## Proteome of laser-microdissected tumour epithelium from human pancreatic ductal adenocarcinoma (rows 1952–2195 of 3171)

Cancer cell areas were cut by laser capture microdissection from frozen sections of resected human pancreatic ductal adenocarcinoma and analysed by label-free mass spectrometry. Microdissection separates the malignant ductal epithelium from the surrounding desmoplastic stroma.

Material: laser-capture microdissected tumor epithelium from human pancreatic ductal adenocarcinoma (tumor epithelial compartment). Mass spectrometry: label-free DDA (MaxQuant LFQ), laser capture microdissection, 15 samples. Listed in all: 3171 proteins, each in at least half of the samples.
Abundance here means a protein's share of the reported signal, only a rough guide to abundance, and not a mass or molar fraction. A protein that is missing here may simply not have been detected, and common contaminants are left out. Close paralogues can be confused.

| gene name | name | share (ppm) | seen in |
| --- | --- | --- | --- |
| PBLD | Phenazine biosynthesis-like domain-containing protein | 31 | 12/15 |
| ABLIM1 | Actin-binding LIM protein 1 | 31 | 15/15 |
| SF3B5 | Splicing factor 3B subunit 5 | 31 | 13/15 |
| DPYD | Dihydropyrimidine dehydrogenase [NADP(+)] | 31 | 13/15 |
| LTBP1 | Latent-transforming growth factor beta-binding protein 1 | 31 | 14/15 |
| TIMM9 | Mitochondrial import inner membrane translocase subunit Tim9 | 31 | 11/15 |
| PRKACA | cAMP-dependent protein kinase catalytic subunit alpha | 31 | 13/15 |
| PTGIS | Prostacyclin synthase | 31 | 10/15 |
| NIPSNAP3A/NIPSNAP3B | Protein NipSnap homolog 3A | 31 | 12/15 |
| FUCA1 | Tissue alpha-L-fucosidase | 31 | 13/15 |
| TMEM214 | Transmembrane protein 214 | 31 | 12/15 |
| GSPT1/GSPT2 | Eukaryotic peptide chain release factor GTP-binding subunit ERF3A | 31 | 15/15 |
| ALG2 | Alpha-1,3/1,6-mannosyltransferase ALG2 | 31 | 15/15 |
| LARP1/LARP1B | La-related protein 1 | 31 | 14/15 |
| PAIP1 | Polyadenylate-binding protein-interacting protein 1 | 31 | 15/15 |
| AKAP13 | A-kinase anchor protein 13 | 31 | 14/15 |
| SPTLC1 | Serine palmitoyltransferase 1 | 31 | 15/15 |
| IFITM3 | Interferon-induced transmembrane protein 3 | 31 | 11/15 |
| SARG | Specifically androgen-regulated gene protein | 31 | 14/15 |
| WDR5 | WD repeat-containing protein 5 | 31 | 13/15 |
| TSPAN15 | Tetraspanin-15 | 31 | 13/15 |
| ACACA/ACACB | Acetyl-CoA carboxylase 1 | 31 | 14/15 |
| FBLIM1 | Filamin-binding LIM protein 1 | 31 | 14/15 |
| SLFN5/SLFN13/SLFN12L/… | Schlafen family member 5 | 31 | 13/15 |
| G3BP2 | Ras GTPase-activating protein-binding protein 2 | 31 | 14/15 |
| NEK9 | Serine/threonine-protein kinase Nek9 | 31 | 15/15 |
| INPP4B | Inositol polyphosphate 4-phosphatase type II | 31 | 10/15 |
| IGLC3/IGLC2/IGLC6 | Immunoglobulin lambda constant 3 | 31 | 9/15 |
| CDH3 | Cadherin-3 | 30 | 11/15 |
| GMPR2/GMPR | GMP reductase 2 | 30 | 15/15 |
| LZIC | Protein LZIC | 30 | 15/15 |
| COASY | Bifunctional coenzyme A synthase | 30 | 15/15 |
| CHMP4A | Charged multivesicular body protein 4a | 30 | 14/15 |
| LPCAT2 | Lysophosphatidylcholine acyltransferase 2 | 30 | 15/15 |
| UACA | Uveal autoantigen with coiled-coil domains and ankyrin repeats | 30 | 13/15 |
| MCM2 | DNA replication licensing factor MCM2 | 30 | 10/15 |
| NT5C3A | Cytosolic 5'-nucleotidase 3A | 30 | 15/15 |
| TCEA1/TCEA2 | Transcription elongation factor A protein 1 | 30 | 13/15 |
| YBX3 | Y-box-binding protein 3 | 30 | 15/15 |
| EIF1AX/EIF1AY | Eukaryotic translation initiation factor 1A, X-chromosomal | 30 | 12/15 |
| TGFB1I1 | Transforming growth factor beta-1-induced transcript 1 protein | 30 | 12/15 |
| RAB1A/RAB15 | Ras-related protein Rab-1A | 30 | 13/15 |
| NFKB2 | Nuclear factor NF-kappa-B p100 subunit | 30 | 15/15 |
| PPM1A | Protein phosphatase 1A | 30 | 15/15 |
| POLR2A | DNA-directed RNA polymerase II subunit RPB1 | 30 | 13/15 |
| PDCD11 | Protein RRP5 homolog | 30 | 14/15 |
| KYAT3 | Kynurenine--oxoglutarate transaminase 3 | 30 | 13/15 |
| CUX1 | Homeobox protein cut-like 1 | 30 | 13/15 |
| IGF2R | Cation-independent mannose-6-phosphate receptor | 30 | 14/15 |
| ACOT13 | Acyl-coenzyme A thioesterase 13 | 30 | 11/15 |
| UFM1 | Ubiquitin-fold modifier 1 | 30 | 15/15 |
| NMNAT1 | Nicotinamide/nicotinic acid mononucleotide adenylyltransferase 1 | 30 | 15/15 |
| EPN1 | Epsin-1 | 30 | 14/15 |
| MTX1 | Metaxin-1 | 30 | 15/15 |
| AGK | Acylglycerol kinase, mitochondrial | 30 | 14/15 |
| STXBP2 | Syntaxin-binding protein 2 | 30 | 15/15 |
| DCTPP1 | dCTP pyrophosphatase 1 | 30 | 15/15 |
| AIMP2 | Aminoacyl tRNA synthase complex-interacting multifunctional protein 2 | 30 | 13/15 |
| MSLN | Mesothelin | 30 | 12/15 |
| MTAP | S-methyl-5'-thioadenosine phosphorylase | 30 | 12/15 |
| PTRH2 | Peptidyl-tRNA hydrolase 2, mitochondrial | 30 | 15/15 |
| MAGT1 | Dolichyl-diphosphooligosaccharide--protein glycosyltransferase subunit MAGT1 | 29 | 14/15 |
| SRRM1 | Serine/arginine repetitive matrix protein 1 | 29 | 15/15 |
| RDX | Radixin | 29 | 14/15 |
| MAN2A1 | Alpha-mannosidase 2 | 29 | 14/15 |
| CORO7/PAM16 | Coronin-7 | 29 | 15/15 |
| RPL35 | Large ribosomal subunit protein uL29 | 29 | 15/15 |
| TUBG1/TUBG2 | Tubulin gamma-1 chain | 29 | 15/15 |
| STARD10 | START domain-containing protein 10 | 29 | 11/15 |
| SPTLC2 | Serine palmitoyltransferase 2 | 29 | 13/15 |
| OSTC | Oligosaccharyltransferase complex subunit OSTC | 29 | 12/15 |
| NFU1 | NFU1 iron-sulfur cluster scaffold homolog, mitochondrial | 29 | 15/15 |
| IFIT1/IFIT1B | Antiviral innate immune response effector IFIT1 | 29 | 13/15 |
| SQSTM1 | Sequestosome-1 | 29 | 14/15 |
| FERMT1 | Fermitin family homolog 1 | 29 | 14/15 |
| NDUFB8 | NADH dehydrogenase [ubiquinone] 1 beta subcomplex subunit 8, mitochondrial | 29 | 13/15 |
| POLR2B | DNA-directed RNA polymerase II subunit RPB2 | 29 | 15/15 |
| RMDN1 | Regulator of microtubule dynamics protein 1 | 29 | 13/15 |
| DNAJA3 | DnaJ homolog subfamily A member 3, mitochondrial | 29 | 15/15 |
| DDX24 | ATP-dependent RNA helicase DDX24 | 29 | 14/15 |
| MIEN1 | Migration and invasion enhancer 1 | 29 | 11/15 |
| EXOC3 | Exocyst complex component 3 | 29 | 15/15 |
| TIAL1 | Nucleolysin TIAR | 29 | 14/15 |
| GLUL | Glutamine synthetase | 29 | 11/15 |
| HEBP2 | Heme-binding protein 2 | 29 | 14/15 |
| ARFGAP1 | ADP-ribosylation factor GTPase-activating protein 1 | 29 | 13/15 |
| TTC1 | Tetratricopeptide repeat protein 1 | 29 | 15/15 |
| TMCO1 | Calcium load-activated calcium channel | 29 | 13/15 |
| RBBP7 | Histone-binding protein RBBP7 | 29 | 13/15 |
| UFD1 | Ubiquitin recognition factor in ER-associated degradation protein 1 | 29 | 15/15 |
| HSPA2 | Heat shock-related 70 kDa protein 2 | 29 | 12/15 |
| ANKFY1 | Rabankyrin-5 | 29 | 15/15 |
| TMX2 | Thioredoxin-related transmembrane protein 2 | 29 | 14/15 |
| AGT | Angiotensinogen | 29 | 15/15 |
| PES1 | Pescadillo homolog | 29 | 13/15 |
| SEC16A | Protein transport protein Sec16A | 29 | 14/15 |
| FKBP15 | FK506-binding protein 15 | 29 | 15/15 |
| TBCB | Tubulin-folding cofactor B | 29 | 15/15 |
| SCIN | Scinderin | 29 | 12/15 |
| GLS | Glutaminase kidney isoform, mitochondrial | 29 | 13/15 |
| TCERG1/TCERG1L | Transcription elongation regulator 1 | 28 | 13/15 |
| NSDHL | Sterol-4-alpha-carboxylate 3-dehydrogenase, decarboxylating | 28 | 15/15 |
| GMFB | Glia maturation factor beta | 28 | 13/15 |
| NUP54 | Nucleoporin p54 | 28 | 15/15 |
| CDH17 | Cadherin-17 | 28 | 9/15 |
| EPS8L3 | Epidermal growth factor receptor kinase substrate 8-like protein 3 | 28 | 10/15 |
| PDAP1 | 28 kDa heat- and acid-stable phosphoprotein | 28 | 12/15 |
| ACTL6A/ACTL6B | Actin-like protein 6A | 28 | 12/15 |
| RPS29 | Small ribosomal subunit protein uS14 | 28 | 11/15 |
| RBM10 | RNA-binding protein 10 | 28 | 12/15 |
| DYNC1LI1 | Cytoplasmic dynein 1 light intermediate chain 1 | 28 | 15/15 |
| ADAM9 | Disintegrin and metalloproteinase domain-containing protein 9 | 28 | 12/15 |
| CPSF1 | Cleavage and polyadenylation specificity factor subunit 1 | 28 | 14/15 |
| SNW1 | SNW domain-containing protein 1 | 28 | 15/15 |
| RABGAP1 | Rab GTPase-activating protein 1 | 28 | 12/15 |
| MYO5B | Unconventional myosin-Vb | 28 | 14/15 |
| MTIF2 | Translation initiation factor IF-2, mitochondrial | 28 | 10/15 |
| DTYMK | Thymidylate kinase | 28 | 15/15 |
| KPNA3 | Importin subunit alpha-4 | 28 | 14/15 |
| DHRS1 | Dehydrogenase/reductase SDR family member 1 | 28 | 13/15 |
| POLD1 | DNA polymerase delta catalytic subunit | 28 | 14/15 |
| AP1S1 | AP-1 complex subunit sigma-1A | 28 | 14/15 |
| ACY1 | Aminoacylase-1 | 28 | 14/15 |
| LPCAT4 | Lysophospholipid acyltransferase LPCAT4 | 28 | 11/15 |
| LACTB2 | Endoribonuclease LACTB2 | 28 | 13/15 |
| RUFY1/RUFY2 | RUN and FYVE domain-containing protein 1 | 28 | 15/15 |
| TCOF1 | Treacle protein | 28 | 15/15 |
| DLG1/DLG2 | Disks large homolog 1 | 28 | 15/15 |
| CSK/MATK | Tyrosine-protein kinase CSK | 28 | 15/15 |
| SVIL | Supervillin | 28 | 15/15 |
| BAG6 | Large proline-rich protein BAG6 | 28 | 15/15 |
| PFDN1 | Prefoldin subunit 1 | 28 | 12/15 |
| ZNF185 | Zinc finger protein 185 | 28 | 15/15 |
| SUPT5H | Transcription elongation factor SPT5 | 28 | 15/15 |
| SDF2L1 | Stromal cell-derived factor 2-like protein 1 | 28 | 15/15 |
| ITGB5 | Integrin beta-5 | 28 | 15/15 |
| IGF2BP3 | Insulin-like growth factor 2 mRNA-binding protein 3 | 28 | 13/15 |
| METAP1 | Methionine aminopeptidase 1 | 28 | 13/15 |
| NDUFAB1 | Acyl carrier protein, mitochondrial | 28 | 14/15 |
| RALB | Ras-related protein Ral-B | 28 | 12/15 |
| NXF1 | Nuclear RNA export factor 1 | 28 | 11/15 |
| GBP2 | Guanylate-binding protein 2 | 27 | 11/15 |
| PGM2L1 | Glucose 1,6-bisphosphate synthase | 27 | 13/15 |
| P4HA2 | Prolyl 4-hydroxylase subunit alpha-2 | 27 | 12/15 |
| PPP1CC | Serine/threonine-protein phosphatase PP1-gamma catalytic subunit | 27 | 15/15 |
| THUMPD1 | THUMP domain-containing protein 1 | 27 | 14/15 |
| ZW10 | Centromere/kinetochore protein zw10 homolog | 27 | 15/15 |
| SLC35A4 | SLC35A4 upstream open reading frame protein | 27 | 14/15 |
| ST14 | Suppressor of tumorigenicity 14 protein | 27 | 14/15 |
| FIS1 | Mitochondrial fission 1 protein | 27 | 13/15 |
| ECM1 | Extracellular matrix protein 1 | 27 | 13/15 |
| PSMD10 | 26S proteasome non-ATPase regulatory subunit 10 | 27 | 15/15 |
| UFSP2 | Ufm1-specific protease 2 | 27 | 12/15 |
| WASHC2A/WASHC2C | WASH complex subunit 2A | 27 | 15/15 |
| DYNLRB1/DYNLRB2 | Dynein light chain roadblock-type 1 | 27 | 9/15 |
| MICU2 | Calcium uptake protein 2, mitochondrial | 27 | 13/15 |
| GNPAT | Dihydroxyacetone phosphate acyltransferase | 27 | 12/15 |
| CCDC22 | Coiled-coil domain-containing protein 22 | 27 | 12/15 |
| FDXR | NADPH:adrenodoxin oxidoreductase, mitochondrial | 27 | 13/15 |
| RTCA | RNA 3'-terminal phosphate cyclase | 27 | 15/15 |
| ARFGAP3 | ADP-ribosylation factor GTPase-activating protein 3 | 27 | 15/15 |
| STK39 | STE20/SPS1-related proline-alanine-rich protein kinase | 27 | 12/15 |
| PDP1 | [Pyruvate dehydrogenase [acetyl-transferring]]-phosphatase 1, mitochondrial | 27 | 15/15 |
| MYCBP | c-Myc-binding protein | 27 | 15/15 |
| MRC2 | C-type mannose receptor 2 | 27 | 13/15 |
| RDH13 | Retinol dehydrogenase 13 | 27 | 15/15 |
| SMARCA4 | SWI/SNF-related matrix-associated actin-dependent regulator of chromatin subfamily A member 4 | 27 | 15/15 |
| NDRG2 | Protein NDRG2 | 27 | 13/15 |
| ATP9A/ATP9B | Probable phospholipid-transporting ATPase IIA | 26 | 14/15 |
| PITPNA | Phosphatidylinositol transfer protein alpha isoform | 26 | 14/15 |
| CLEC3B | Tetranectin | 26 | 14/15 |
| RAB32 | Ras-related protein Rab-32 | 26 | 13/15 |
| MRPL15 | Large ribosomal subunit protein uL15m | 26 | 15/15 |
| ALG1 | Chitobiosyldiphosphodolichol beta-mannosyltransferase | 26 | 14/15 |
| SIN3A | Paired amphipathic helix protein Sin3a | 26 | 14/15 |
| LAMTOR5 | Ragulator complex protein LAMTOR5 | 26 | 13/15 |
| FAM98A | Protein FAM98A | 26 | 14/15 |
| MCFD2 | Multiple coagulation factor deficiency protein 2 | 26 | 9/15 |
| LRRC40 | Leucine-rich repeat-containing protein 40 | 26 | 15/15 |
| ECI2 | Enoyl-CoA delta isomerase 2 | 26 | 13/15 |
| CPPED1 | Serine/threonine-protein phosphatase CPPED1 | 26 | 13/15 |
| CSTF2 | Cleavage stimulation factor subunit 2 | 26 | 15/15 |
| PTPRC | Receptor-type tyrosine-protein phosphatase C | 26 | 15/15 |
| PTGES2 | Prostaglandin E synthase 2 | 26 | 15/15 |
| HMGA1 | High mobility group protein HMG-I/HMG-Y | 26 | 11/15 |
| SRM | Spermidine synthase | 26 | 14/15 |
| GGCT | Gamma-glutamylcyclotransferase | 26 | 12/15 |
| SDC1 | Syndecan-1 | 26 | 12/15 |
| ICAM1 | Intercellular adhesion molecule 1 | 26 | 13/15 |
| ATP6V1E1/ATP6V1E2 | V-type proton ATPase subunit E 1 | 26 | 14/15 |
| SLC6A14 | Sodium- and chloride-dependent neutral and basic amino acid transporter B(0+) | 26 | 10/15 |
| PTPN11 | Tyrosine-protein phosphatase non-receptor type 11 | 26 | 14/15 |
| ALG5 | Dolichyl-phosphate beta-glucosyltransferase | 26 | 14/15 |
| EPS15 | Epidermal growth factor receptor substrate 15 | 26 | 14/15 |
| POLDIP2 | Polymerase delta-interacting protein 2 | 26 | 14/15 |
| PLCB3 | 1-phosphatidylinositol 4,5-bisphosphate phosphodiesterase beta-3 | 26 | 14/15 |
| YTHDC1 | YTH domain-containing protein 1 | 26 | 11/15 |
| HERC4 | Probable E3 ubiquitin-protein ligase HERC4 | 26 | 14/15 |
| ENAH | Protein enabled homolog | 26 | 14/15 |
| SAMD9 | Sterile alpha motif domain-containing protein 9 | 25 | 12/15 |
| LGMN | Legumain | 25 | 12/15 |
| ODR4 | Protein odr-4 homolog | 25 | 13/15 |
| MAN2B1 | Lysosomal alpha-mannosidase | 25 | 15/15 |
| GOLIM4 | Golgi integral membrane protein 4 | 25 | 15/15 |
| RRP12 | RRP12-like protein | 25 | 15/15 |
| ALCAM | CD166 antigen | 25 | 11/15 |
| HGS | Hepatocyte growth factor-regulated tyrosine kinase substrate | 25 | 15/15 |
| GALNT1/GALNT13 | Polypeptide N-acetylgalactosaminyltransferase 1 | 25 | 12/15 |
| PAPSS1 | Bifunctional 3'-phosphoadenosine 5'-phosphosulfate synthase 1 | 25 | 15/15 |
| MICU1 | Calcium uptake protein 1, mitochondrial | 25 | 12/15 |
| CAB39 | Calcium-binding protein 39 | 25 | 15/15 |
| CSNK1A1/CSNK1A1L | Casein kinase I isoform alpha | 25 | 13/15 |
| STK3 | Serine/threonine-protein kinase 3 | 25 | 15/15 |
| PLOD2 | Procollagen-lysine,2-oxoglutarate 5-dioxygenase 2 | 25 | 10/15 |
| MT-ND5 | NADH-ubiquinone oxidoreductase chain 5 | 25 | 11/15 |
| ENOPH1 | Enolase-phosphatase E1 | 25 | 15/15 |
| PHF5A | PHD finger-like domain-containing protein 5A | 25 | 13/15 |
| FAM83H | Protein FAM83H | 25 | 13/15 |
| ARRB1 | Beta-arrestin-1 | 25 | 14/15 |
| MGLL | Monoglyceride lipase | 25 | 12/15 |
| CTSA | Lysosomal protective protein | 25 | 14/15 |
| CKB | Creatine kinase B-type | 25 | 14/15 |
| CUTA | Protein CutA | 25 | 12/15 |
| LSS | Lanosterol synthase | 25 | 14/15 |
| BCKDHA | 2-oxoisovalerate dehydrogenase subunit alpha, mitochondrial | 25 | 13/15 |
| NHP2 | H/ACA ribonucleoprotein complex subunit 2 | 25 | 14/15 |
| PFKM | ATP-dependent 6-phosphofructokinase, muscle type | 25 | 13/15 |
| ELMOD2 | ELMO domain-containing protein 2 | 25 | 14/15 |
| PLPBP | Pyridoxal phosphate homeostasis protein | 25 | 12/15 |
| TP53I11 | Tumor protein p53-inducible protein 11 | 25 | 13/15 |
| CSRP2 | Cysteine and glycine-rich protein 2 | 25 | 13/15 |
| NHLRC2 | NHL repeat-containing protein 2 | 25 | 15/15 |
| PFN2 | Profilin-2 | 25 | 10/15 |
| RBP1 | Retinol-binding protein 1 | 25 | 13/15 |
| CCDC124 | Coiled-coil domain-containing protein 124 | 25 | 10/15 |
| PDZD8 | PDZ domain-containing protein 8 | 25 | 12/15 |
| VPS11 | Vacuolar protein sorting-associated protein 11 homolog | 25 | 15/15 |
| GHDC | GH3 domain-containing protein | 25 | 15/15 |
| COG2 | Conserved oligomeric Golgi complex subunit 2 | 25 | 14/15 |
| AGFG1 | Arf-GAP domain and FG repeat-containing protein 1 | 25 | 15/15 |
| SYK/ANKK1 | Tyrosine-protein kinase SYK | 25 | 11/15 |
| LYPLA1 | Acyl-protein thioesterase 1 | 25 | 9/15 |
| LAMB2/LAMB4 | Laminin subunit beta-2 | 25 | 15/15 |
| COL5A1 | Collagen alpha-1(V) chain | 24 | 11/15 |